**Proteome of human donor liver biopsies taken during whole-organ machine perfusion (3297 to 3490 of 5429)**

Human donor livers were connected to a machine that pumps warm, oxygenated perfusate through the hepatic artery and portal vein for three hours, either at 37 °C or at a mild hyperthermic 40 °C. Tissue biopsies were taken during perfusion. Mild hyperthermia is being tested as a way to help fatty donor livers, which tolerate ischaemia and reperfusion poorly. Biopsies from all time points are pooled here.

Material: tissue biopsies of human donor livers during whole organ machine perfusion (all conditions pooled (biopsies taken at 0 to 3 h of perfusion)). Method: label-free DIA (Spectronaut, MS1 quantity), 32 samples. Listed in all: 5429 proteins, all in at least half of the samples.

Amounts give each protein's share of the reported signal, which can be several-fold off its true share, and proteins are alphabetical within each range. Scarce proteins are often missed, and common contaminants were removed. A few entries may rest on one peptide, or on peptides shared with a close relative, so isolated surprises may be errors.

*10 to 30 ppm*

| gene | protein |
| --- | --- |
| ABHD2 | Monoacylglycerol lipase ABHD2 |
| ACMSD | 2-amino-3-carboxymuconate-6-semialdehyde decarboxylase |
| ADGRE5 | Adhesion G protein-coupled receptor E5 |
| AFG2B | ATPase family gene 2 protein homolog B |
| ALKBH7 | Alpha-ketoglutarate-dependent dioxygenase alkB homolog 7, mitochondrial |
| AMFR | E3 ubiquitin-protein ligase AMFR |
| ANKRD28 | Serine/threonine-protein phosphatase 6 regulatory ankyrin repeat subunit A |
| ANTXR2 | Anthrax toxin receptor 2 |
| AQP9 | Aquaporin-9 |
| ARFGEF1 | Brefeldin A-inhibited guanine nucleotide-exchange protein 1 |
| ARHGEF7 | Rho guanine nucleotide exchange factor 7 |
| ARPIN | Arpin |
| ASCC3 | Activating signal cointegrator 1 complex subunit 3 |
| ATG4B | Cysteine protease ATG4B |
| ATP6V1H | V-type proton ATPase subunit H |
| AZU1 | Azurocidin |
| BRPF1 | Peregrin |
| CAD | Multifunctional protein CAD |
| CADM1 | Cell adhesion molecule 1 |
| CAPN7 | Calpain-7 |
| CARD19 | Caspase recruitment domain-containing protein 19 |
| CC2D1A | Coiled-coil and C2 domain-containing protein 1A |
| CD74 | HLA class II histocompatibility antigen gamma chain |
| CHCHD6 | MICOS complex subunit MIC25 |
| CHRNB4 | Neuronal acetylcholine receptor subunit beta-4 |
| CIAO2B | Cytosolic iron-sulfur assembly component 2B |
| CKAP5 | Cytoskeleton-associated protein 5 |
| CMC1 | COX assembly mitochondrial protein homolog |
| COLEC11 | Collectin-11 |
| COMMD2 | COMM domain-containing protein 2 |
| COMMD4 | COMM domain-containing protein 4 |
| COPZ1 | Coatomer subunit zeta-1 |
| COQ3 | Ubiquinone biosynthesis O-methyltransferase, mitochondrial |
| COQ7 | NADPH-dependent 3-demethoxyubiquinone 3-hydroxylase, mitochondrial |
| CPD | Carboxypeptidase D |
| CRTAP | Cartilage-associated protein |
| CTBS | Di-N-acetylchitobiase |
| CUL5 | Cullin-5 |
| CYP2A13 | Cytochrome P450 2A13 |
| DBR1 | Lariat debranching enzyme |
| DDX18 | ATP-dependent RNA helicase DDX18 |
| DDX23 | Probable ATP-dependent RNA helicase DDX23 |
| DHX38 | Pre-mRNA-splicing factor ATP-dependent RNA helicase PRP16 |
| DIAPH2 | Protein diaphanous homolog 2 |
| DIDO1 | Death-inducer obliterator 1 |
| DMAC1 | Distal membrane-arm assembly complex protein 1 |
| DNM1 | Dynamin-1 |
| DOLPP1 | Dolichyldiphosphatase 1 |
| DSG2 | Desmoglein-2 |
| EFR3A | Protein EFR3 homolog A |
| ELP2 | Elongator complex protein 2 |
| EMC3 | ER membrane protein complex subunit 3 |
| EPB41L3 | Band 4.1-like protein 3 |
| EPM2AIP1 | EPM2A-interacting protein 1 |
| EPS8 | Epidermal growth factor receptor kinase substrate 8 |
| ERC1 | ELKS/Rab6-interacting/CAST family member 1 |
| ERH | Enhancer of rudimentary homolog |
| ESAM | Endothelial cell-selective adhesion molecule |
| EXOC1 | Exocyst complex component 1 |
| EXOSC10 | Exosome complex component 10 |
| EXOSC7 | Exosome complex component RRP42 |
| FANCD2 | Fanconi anemia group D2 protein |
| FCHO2 | F-BAR domain only protein 2 |
| FEZF2 | Fez family zinc finger protein 2 |
| GEMIN5 | Gem-associated protein 5 |
| GIMAP2 | GTPase IMAP family member 2 |
| GLRX | Glutaredoxin-1 |
| GPD2 | Glycerol-3-phosphate dehydrogenase, mitochondrial |
| GPM6A | Neuronal membrane glycoprotein M6-a |
| GPR155 | Lysosomal cholesterol signaling protein |
| GRB14 | Growth factor receptor-bound protein 14 |
| GRN | Progranulin |
| HCCS | Holocytochrome c-type synthase |
| HDGFL2 | Hepatoma-derived growth factor-related protein 2 |
| HSPA4L | Heat shock 70 kDa protein 4L |
| HSPG2 | Basement membrane-specific heparan sulfate proteoglycan core protein |
| IGHG3 | Immunoglobulin heavy constant gamma 3 |
| IGHV4-61/IGHV4-39/IGHV4-59/… | Immunoglobulin heavy variable 4-61 |
| IL1F10 | Interleukin-1 family member 10 |
| INPP5D | Phosphatidylinositol 3,4,5-trisphosphate 5-phosphatase 1 |
| INSR | Insulin receptor |
| ISG15 | Ubiquitin-like protein ISG15 |
| ITM2B | Integral membrane protein 2B |
| ITPR1 | Inositol 1,4,5-trisphosphate-gated calcium channel ITPR1 |
| KLC1 | Kinesin light chain 1 |
| LIN7A | Protein lin-7 homolog A |
| LMF1 | Lipase maturation factor 1 |
| MANEA | Glycoprotein endo-alpha-1,2-mannosidase |
| MASP1 | Mannan-binding lectin serine protease 1 |
| MBNL1 | Muscleblind-like protein 1 |
| MCC | Colorectal mutant cancer protein |
| MECP2 | Methyl-CpG-binding protein 2 |
| MFF | Mitochondrial fission factor |
| MPP1 | 55 kDa erythrocyte membrane protein |
| MRE11 | Double-strand break repair protein MRE11 |
| MRPL1 | Large ribosomal subunit protein uL1m |
| MRPL18 | Large ribosomal subunit protein uL18m |
| MRPL22 | Large ribosomal subunit protein uL22m |
| MRPL24 | Large ribosomal subunit protein uL24m |
| MRPL39 | Large ribosomal subunit protein mL39 |
| MRPL41 | Large ribosomal subunit protein mL41 |
| MRPL48 | Large ribosomal subunit protein mL48 |
| MRPL58 | Large ribosomal subunit protein mL62 |
| MRPS21 | Small ribosomal subunit protein bS21m |
| MRPS23 | Small ribosomal subunit protein mS23 |
| MRPS24 | Small ribosomal subunit protein uS3m |
| MRPS27 | Small ribosomal subunit protein mS27 |
| MRPS5 | Small ribosomal subunit protein uS5m |
| MTSS2 | Protein MTSS 2 |
| MYO9B | Unconventional myosin-IXb |
| NAGLU | Alpha-N-acetylglucosaminidase |
| NDUFAF3 | NADH dehydrogenase [ubiquinone] 1 alpha subcomplex assembly factor 3 |
| NECAP1 | Adaptin ear-binding coat-associated protein 1 |
| NEXN | Nexilin |
| NOP2 | 28S rRNA (cytosine(4447)-C(5))-methyltransferase |
| NSUN2 | RNA cytosine C(5)-methyltransferase NSUN2 |
| NT5DC3 | 5'-nucleotidase domain-containing protein 3 |
| NTMT1 | N-terminal Xaa-Pro-Lys N-methyltransferase 1 |
| NUDT4B/NUDT4 | Diphosphoinositol polyphosphate phosphohydrolase NUDT4B |
| NUDT7 | Peroxisomal coenzyme A diphosphatase NUDT7 |
| NUP50 | Nuclear pore complex protein Nup50 |
| OGFOD3 | 2-oxoglutarate and iron-dependent oxygenase domain-containing protein 3 |
| OTULIN | Ubiquitin thioesterase otulin |
| PARP14 | Protein mono-ADP-ribosyltransferase PARP14 |
| PBDC1 | Protein PBDC1 |
| PCDHGA11 | Protocadherin gamma-A11 |
| PDCD10 | Programmed cell death protein 10 |
| PDE6A | Rod cGMP-specific 3',5'-cyclic phosphodiesterase subunit alpha |
| PDK2 | [Pyruvate dehydrogenase (acetyl-transferring)] kinase isozyme 2, mitochondrial |
| PDS5A | Sister chromatid cohesion protein PDS5 homolog A |
| PDS5B | Sister chromatid cohesion protein PDS5 homolog B |
| PGK2 | Phosphoglycerate kinase 2 |
| PGPEP1 | Pyroglutamyl-peptidase 1 |
| PHYKPL | 5-phosphohydroxy-L-lysine phospho-lyase |
| PLEKHA6 | Pleckstrin homology domain-containing family A member 6 |
| PLEKHO2 | Pleckstrin homology domain-containing family O member 2 |
| PLOD1 | Procollagen-lysine,2-oxoglutarate 5-dioxygenase 1 |
| PLOD3 | Multifunctional procollagen lysine hydroxylase and glycosyltransferase LH3 |
| PLXNB1 | Plexin-B1 |
| PPIP5K2 | Inositol hexakisphosphate and diphosphoinositol-pentakisphosphate kinase 2 |
| PPM1G | Protein phosphatase 1G |
| PPP1R8 | Nuclear inhibitor of protein phosphatase 1 |
| PRF1 | Perforin-1 |
| PTDSS1 | Phosphatidylserine synthase 1 |
| PTPN1 | Tyrosine-protein phosphatase non-receptor type 1 |
| PVR | Poliovirus receptor |
| PXMP4 | Peroxisomal membrane protein 4 |
| QKI | KH domain-containing RNA-binding protein QKI |
| QTRT2 | Queuine tRNA-ribosyltransferase accessory subunit 2 |
| RAB12 | Ras-related protein Rab-12 |
| RABGAP1 | Rab GTPase-activating protein 1 |
| RIC8A | Chaperone Ric-8A |
| ROCK1 | Rho-associated protein kinase 1 |
| RUFY1 | RUN and FYVE domain-containing protein 1 |
| SAP18 | Histone deacetylase complex subunit SAP18 |
| SFT2D3 | Vesicle transport protein SFT2C |
| SGK2 | Serine/threonine-protein kinase Sgk2 |
| SHC1 | SHC-transforming protein 1 |
| SLC2A8 | Solute carrier family 2, facilitated glucose transporter member 8 |
| SLC35C1 | GDP-fucose transporter 1 |
| SLC38A10 | Solute carrier family 38 member 10 |
| SLC6A12 | Sodium- and chloride-dependent betaine transporter |
| SMCHD1 | Structural maintenance of chromosomes flexible hinge domain-containing protein 1 |
| SMPD1 | Sphingomyelin phosphodiesterase |
| SNAP29 | Synaptosomal-associated protein 29 |
| SPATA20 | Spermatogenesis-associated protein 20 |
| STING1 | Stimulator of interferon genes protein |
| SYVN1 | E3 ubiquitin-protein ligase synoviolin |
| TBC1D23 | TBC1 domain family member 23 |
| TBCE | Tubulin-specific chaperone E |
| TBL1X | F-box-like/WD repeat-containing protein TBL1X |
| TFB2M | Dimethyladenosine transferase 2, mitochondrial |
| TFPI | Tissue factor pathway inhibitor |
| TMEM141 | Transmembrane protein 141 |
| TMEM160 | Transmembrane protein 160 |
| TMEM176B | Transmembrane protein 176B |
| TRAPPC12 | Trafficking protein particle complex subunit 12 |
| TRAPPC6B | Trafficking protein particle complex subunit 6B |
| TRIM22 | E3 ubiquitin-protein ligase TRIM22 |
| TSG101 | Tumor susceptibility gene 101 protein |
| UBE3A | Ubiquitin-protein ligase E3A |
| UBP1 | Upstream-binding protein 1 |
| UBR3 | E3 ubiquitin-protein ligase UBR3 |
| UBTF | Nucleolar transcription factor 1 |
| UGT3A1 | UDP-glucuronosyltransferase 3A1 |
| USE1 | Vesicle transport protein USE1 |
| USP4 | Ubiquitin carboxyl-terminal hydrolase 4 |
| VILL | Villin-like protein |
| VMP1 | Vacuole membrane protein 1 |
| VPS35L | VPS35 endosomal protein-sorting factor-like |
| VRK2 | Serine/threonine-protein kinase VRK2 |
| VTI1B | Vesicle transport through interaction with t-SNAREs homolog 1B |
| YIPF5 | Protein YIPF5 |
| ZFYVE16 | Zinc finger FYVE domain-containing protein 16 |